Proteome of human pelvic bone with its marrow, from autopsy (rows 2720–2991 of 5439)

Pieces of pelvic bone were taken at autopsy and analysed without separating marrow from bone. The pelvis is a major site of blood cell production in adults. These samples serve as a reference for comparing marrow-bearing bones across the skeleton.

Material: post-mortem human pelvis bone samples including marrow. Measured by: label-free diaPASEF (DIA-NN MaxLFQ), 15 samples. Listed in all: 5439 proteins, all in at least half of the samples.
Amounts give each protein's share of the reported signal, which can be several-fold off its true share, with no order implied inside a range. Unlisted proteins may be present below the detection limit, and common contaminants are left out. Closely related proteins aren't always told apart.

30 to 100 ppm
symbol,description
AARSD1,Alanyl-tRNA editing protein Aarsd1
ABHD11,sn-1-specific diacylglycerol lipase ABHD11
ABI1,Abl interactor 1
ACADSB,"Short/branched chain specific acyl-CoA dehydrogenase, mitochondrial"
ACOT13,Acyl-coenzyme A thioesterase 13
ACSF3,"Malonate--CoA ligase ACSF3, mitochondrial"
AKT1,RAC-alpha serine/threonine-protein kinase
ALDH1A3,Retinaldehyde dehydrogenase 3
ALDH1L2,Mitochondrial 10-formyltetrahydrofolate dehydrogenase
ANKRD13A,Ankyrin repeat domain-containing protein 13A
ANKRD17/ANKHD1,Ankyrin repeat domain-containing protein 17
APIP,Methylthioribulose-1-phosphate dehydratase
ARHGAP18,Rho GTPase-activating protein 18
ARSA,Arylsulfatase A
ATAD2,ATPase family AAA domain-containing protein 2
ATF1,Cyclic AMP-dependent transcription factor ATF-1
ATOX1,Copper transport protein ATOX1
ATP11B,Phospholipid-transporting ATPase IF
ATP13A1,Endoplasmic reticulum transmembrane helix translocase
B4GALT5,"Beta-1,4-galactosyltransferase 5"
BCAP29,B-cell receptor-associated protein 29
BCAT2,"Branched-chain-amino-acid aminotransferase, mitochondrial"
BCHE,Cholinesterase
BCL7C,B-cell CLL/lymphoma 7 protein family member C
BRD4,Bromodomain-containing protein 4
C1R,Complement C1r subcomponent
C2,Complement C2
CARM1,Histone-arginine methyltransferase CARM1
CARS2,"Probable cysteine--tRNA ligase, mitochondrial"
CCDC6,Coiled-coil domain-containing protein 6
CCDC90B,"Coiled-coil domain-containing protein 90B, mitochondrial"
CDCA2,Cell division cycle-associated protein 2
CDK2,Cyclin-dependent kinase 2
CDK5RAP3,CDK5 regulatory subunit-associated protein 3
CHP1,Calcineurin B homologous protein 1
CHRAC1,Chromatin accessibility complex protein 1
CLCN7,H(+)/Cl(-) exchange transporter 7
CLUH,Clustered mitochondria protein homolog
CMPK2,"UMP-CMP kinase 2, mitochondrial"
COMMD8,COMM domain-containing protein 8
COQ5,"2-methoxy-6-polyprenyl-1,4-benzoquinol methylase, mitochondrial"
CTNND1,Catenin delta-1
CYBC1,Cytochrome b-245 chaperone 1
DCAF7,DDB1- and CUL4-associated factor 7
DDAH1,"N(G),N(G)-dimethylarginine dimethylaminohydrolase 1"
DDX19A,ATP-dependent RNA helicase DDX19A
DDX24,ATP-dependent RNA helicase DDX24
DERL1,Derlin-1
DHODH,"Dihydroorotate dehydrogenase (quinone), mitochondrial"
DIS3,Exosome complex exonuclease RRP44
DNM1,Dynamin-1
DRG1,Developmentally-regulated GTP-binding protein 1
EIF2B2,Translation initiation factor eIF2B subunit beta
ELP1,Elongator complex protein 1
ELP3,Elongator complex protein 3
EML2,Echinoderm microtubule-associated protein-like 2
EPS15L1,Epidermal growth factor receptor substrate 15-like 1
ERC1,ELKS/Rab6-interacting/CAST family member 1
EVL,Ena/VASP-like protein
EXOC6,Exocyst complex component 6
EXOC8,Exocyst complex component 8
EXOSC6,Exosome complex component MTR3
EXOSC7,Exosome complex component RRP42
F11R,Junctional adhesion molecule A
FAHD1,"Oxaloacetate tautomerase FAHD1, mitochondrial"
FUCA2,Plasma alpha-L-fucosidase
FYB1,FYN-binding protein 1
GABPA,GA-binding protein alpha chain
GAK,Cyclin-G-associated kinase
GALK2,N-acetylgalactosamine kinase
GALNT1,Polypeptide N-acetylgalactosaminyltransferase 1
GCC2,GRIP and coiled-coil domain-containing protein 2
GCDH,"Glutaryl-CoA dehydrogenase, mitochondrial"
GEMIN5,Gem-associated protein 5
GFM1,"Elongation factor G, mitochondrial"
GNAQ,Guanine nucleotide-binding protein G(q) subunit alpha
GTF2F1,General transcription factor IIF subunit 1
GTPBP4,GTP-binding protein 4
GUK1,Guanylate kinase
HACD3,Very-long-chain (3R)-3-hydroxyacyl-CoA dehydratase 3
HARS2,"Histidine--tRNA ligase, mitochondrial"
HCCS,Holocytochrome c-type synthase
HDAC1,Histone deacetylase 1
HINT2,Adenosine 5'-monophosphoramidase HINT2
HLA-DQB1,"HLA class II histocompatibility antigen, DQ beta 1 chain"
HPSE,Heparanase
HSPA2,Heat shock-related 70 kDa protein 2
HTATSF1,17S U2 SnRNP complex component HTATSF1
HTRA2,"Serine protease HTRA2, mitochondrial"
IGF2BP2,Insulin-like growth factor 2 mRNA-binding protein 2
IGFBP7,Insulin-like growth factor-binding protein 7
IGHV1-2,Immunoglobulin heavy variable 1-2
IGLV9-49,Immunoglobulin lambda variable 9-49
INTS1,Integrator complex subunit 1
INTS3,Integrator complex subunit 3
IRF3,Interferon regulatory factor 3
IRF9,Interferon regulatory factor 9
ITGB4,Integrin beta-4
IWS1,Protein IWS1 homolog
KBTBD4,Kelch repeat and BTB domain-containing protein 4
KDM1A,Lysine-specific histone demethylase 1A
KEL,Kell blood group glycoprotein
KIF11,Kinesin-like protein KIF11
KIF5C/KIF5B,Kinesin heavy chain isoform 5C
KPNA4,Importin subunit alpha-3
KRAS,GTPase KRas
LACTB2,Endoribonuclease LACTB2
LAMTOR1,Ragulator complex protein LAMTOR1
LAMTOR4,Ragulator complex protein LAMTOR4
LEMD2,LEM domain-containing protein 2
LRCH4,Leucine-rich repeat and calponin homology domain-containing protein 4
LUC7L3,Luc7-like protein 3
LY75,Lymphocyte antigen 75
LYPLA1,Acyl-protein thioesterase 1
LYPLA2,Acyl-protein thioesterase 2
MAN1A1,"Mannosyl-oligosaccharide 1,2-alpha-mannosidase IA"
MAN2C1,Alpha-mannosidase 2C1
MCMBP,Mini-chromosome maintenance complex-binding protein
MECR,"Enoyl-[acyl-carrier-protein] reductase, mitochondrial"
METAP1,Methionine aminopeptidase 1
METTL13,eEF1A lysine and N-terminal methyltransferase
MGAT2,"Alpha-1,6-mannosyl-glycoprotein 2-beta-N-acetylglucosaminyltransferase"
MGST3,"Glutathione S-transferase 3, mitochondrial"
MICU1,"Calcium uptake protein 1, mitochondrial"
MOSPD2,Motile sperm domain-containing protein 2
MRPL16,Large ribosomal subunit protein uL16m
MRPL39,Large ribosomal subunit protein mL39
MRPL44,Large ribosomal subunit protein mL44
MRPS26,Small ribosomal subunit protein mS26
MRPS31,Small ribosomal subunit protein mS31
MTX1,Metaxin-1
NADK2,"NAD kinase 2, mitochondrial"
NBEAL2,Neurobeachin-like protein 2
NDUFA4,Cytochrome c oxidase subunit NDUFA4
NDUFB3,NADH dehydrogenase [ubiquinone] 1 beta subcomplex subunit 3
NDUFB7,NADH dehydrogenase [ubiquinone] 1 beta subcomplex subunit 7
NDUFS6,"NADH dehydrogenase [ubiquinone] iron-sulfur protein 6, mitochondrial"
NEDD8,Ubiquitin-like protein NEDD8
NELFB,Negative elongation factor B
NFYC,Nuclear transcription factor Y subunit gamma
NIPBL,Nipped-B-like protein
NLN,"Neurolysin, mitochondrial"
NPC1,NPC intracellular cholesterol transporter 1
NPLOC4,Nuclear protein localization protein 4 homolog
NSMCE4A,Non-structural maintenance of chromosomes element 4 homolog A
NT5C,"5'(3')-deoxyribonucleotidase, cytosolic type"
NUP43,Nucleoporin Nup43
NUP54,Nucleoporin p54
NUP62,Nuclear pore glycoprotein p62
NUP88,Nuclear pore complex protein Nup88
OBSCN,Obscurin
P2RX4,P2X purinoceptor 4
P3H1,Prolyl 3-hydroxylase 1
PACS1,Phosphofurin acidic cluster sorting protein 1
PAIP1,Polyadenylate-binding protein-interacting protein 1
PBDC1,Protein PBDC1
PCCA,"Propionyl-CoA carboxylase alpha chain, mitochondrial"
PCOLCE,Procollagen C-endopeptidase enhancer 1
PCYOX1L,Prenylcysteine oxidase 1-like
PDE6D,"Retinal rod rhodopsin-sensitive cGMP 3',5'-cyclic phosphodiesterase subunit delta"
PDXP,Chronophin
PES1,Pescadillo homolog
PFKP,"ATP-dependent 6-phosphofructokinase, platelet type"
PHLDB1,Pleckstrin homology-like domain family B member 1
PI4K2A,Phosphatidylinositol 4-kinase type 2-alpha
PLBD2,Putative phospholipase B-like 2
PLK1,Serine/threonine-protein kinase PLK1
PLOD1,"Procollagen-lysine,2-oxoglutarate 5-dioxygenase 1"
PMPCB,Mitochondrial-processing peptidase subunit beta
POLR2E,"DNA-directed RNA polymerases I, II, and III subunit RPABC1"
PPP2R1B,Serine/threonine-protein phosphatase 2A 65 kDa regulatory subunit A beta isoform
PPP2R5D,Serine/threonine-protein phosphatase 2A 56 kDa regulatory subunit delta isoform
PPP3R1,Calcineurin subunit B type 1
PRAM1,PML-RARA-regulated adapter molecule 1
PRKD2,Serine/threonine-protein kinase D2
PRKRA,Interferon-inducible double-stranded RNA-dependent protein kinase activator A
PSTPIP1,Proline-serine-threonine phosphatase-interacting protein 1
PTCD3,Small ribosomal subunit protein mS39
PTPN12,Tyrosine-protein phosphatase non-receptor type 12
PTPRB,Receptor-type tyrosine-protein phosphatase beta
PTPRCAP,Protein tyrosine phosphatase receptor type C-associated protein
RAB27B,Ras-related protein Rab-27B
RAB37,Ras-related protein Rab-37
RAB5C,Ras-related protein Rab-5C
RAB9A,Ras-related protein Rab-9A
RANBP3,Ran-binding protein 3
RAP1A,Ras-related protein Rap-1A
RAP1GDS1,Rap1 GTPase-GDP dissociation stimulator 1
RBM15,RNA-binding protein 15
RFC2,Replication factor C subunit 2
RFLNB,Refilin-B
RNASEL,2-5A-dependent ribonuclease
RNF14,E3 ubiquitin-protein ligase RNF14
RPF2,Ribosome production factor 2 homolog
RRM2,Ribonucleoside-diphosphate reductase subunit M2
RRS1,Ribosome biogenesis regulatory protein homolog
SAFB,Scaffold attachment factor B1
SARNP,SAP domain-containing ribonucleoprotein
SCFD1,Sec1 family domain-containing protein 1
SEC13,Protein SEC13 homolog
SEC16A,Protein transport protein Sec16A
SEPTIN5,Septin-5
SEPTIN8,Septin-8
SF3B6,Splicing factor 3B subunit 6
SFXN3,Sideroflexin-3
SGSH,N-sulphoglucosamine sulphohydrolase
SIGLEC5/SIGLEC14,Sialic acid-binding Ig-like lectin 5
SLC25A12,"Electrogenic aspartate/glutamate antiporter SLC25A12, mitochondrial"
SLC25A13,"Electrogenic aspartate/glutamate antiporter SLC25A13, mitochondrial"
SLC4A1AP,Kanadaptin
SLC4A7,Sodium bicarbonate cotransporter 3
SLFN11,Schlafen family member 11
SMAP1,Stromal membrane-associated protein 1
SMARCA4,SWI/SNF-related matrix-associated actin-dependent regulator of chromatin subfamily A member 4
SMARCE1,SWI/SNF-related matrix-associated actin-dependent regulator of chromatin subfamily E member 1
SP100,Nuclear autoantigen Sp-100
SRBD1,S1 RNA-binding domain-containing protein 1
SRP68,Signal recognition particle subunit SRP68
STAG1,Cohesin subunit SA-1
STAT2,Signal transducer and activator of transcription 2
STAT5B,Signal transducer and activator of transcription 5B
STK11IP,Serine/threonine-protein kinase 11-interacting protein
STK38,Serine/threonine-protein kinase 38
STRN4,Striatin-4
STX3,Syntaxin-3
STX4,Syntaxin-4
SYMPK,Symplekin
TAF15,TATA-binding protein-associated factor 2N
TAP2,Antigen peptide transporter 2
TBC1D10B,TBC1 domain family member 10B
TBC1D10C,Carabin
TBC1D5,TBC1 domain family member 5
TERF2IP,Telomeric repeat-binding factor 2-interacting protein 1
TEX10,Testis-expressed protein 10
THOP1,Thimet oligopeptidase
TMED1,Transmembrane emp24 domain-containing protein 1
TMEM11,"Transmembrane protein 11, mitochondrial"
TNFAIP8L2,Tumor necrosis factor alpha-induced protein 8-like protein 2
TOMM20,Mitochondrial import receptor subunit TOM20 homolog
TOR1A,Torsin-1A
TOR1B,Torsin-1B
TOR4A,Torsin-4A
TP53RK,EKC/KEOPS complex subunit TP53RK
TPMT,Thiopurine S-methyltransferase
TSG101,Tumor susceptibility gene 101 protein
TTC13,Tetratricopeptide repeat protein 13
TTC21B,Tetratricopeptide repeat protein 21B
UAP1,UDP-N-acetylhexosamine pyrophosphorylase
UBE2A,Ubiquitin-conjugating enzyme E2 A
UBE2S,Ubiquitin-conjugating enzyme E2 S
UBE3C,Ubiquitin-protein ligase E3C
UNC45A,Protein unc-45 homolog A
USP24,Ubiquitin carboxyl-terminal hydrolase 24
USP4,Ubiquitin carboxyl-terminal hydrolase 4
USP47,Ubiquitin carboxyl-terminal hydrolase 47
VIPAS39,Spermatogenesis-defective protein 39 homolog
VNN1,Pantetheinase
VPS26C,Vacuolar protein sorting-associated protein 26C
VPS33B,Vacuolar protein sorting-associated protein 33B
VSIG4,V-set and immunoglobulin domain-containing protein 4
VTI1A,Vesicle transport through interaction with t-SNAREs homolog 1A
VTI1B,Vesicle transport through interaction with t-SNAREs homolog 1B
WDFY1,WD repeat and FYVE domain-containing protein 1
WRNIP1,ATPase WRNIP1
XPNPEP1,Xaa-Pro aminopeptidase 1
XRN2,5'-3' exoribonuclease 2
YOD1,Ubiquitin thioesterase OTU1
YTHDC2,3'-5' RNA helicase YTHDC2
ZC3H15,Zinc finger CCCH domain-containing protein 15
ZFAND1,AN1-type zinc finger protein 1
ZMPSTE24,CAAX prenyl protease 1 homolog
ZWINT,Outer kinetochore KNL1 complex subunit ZWINT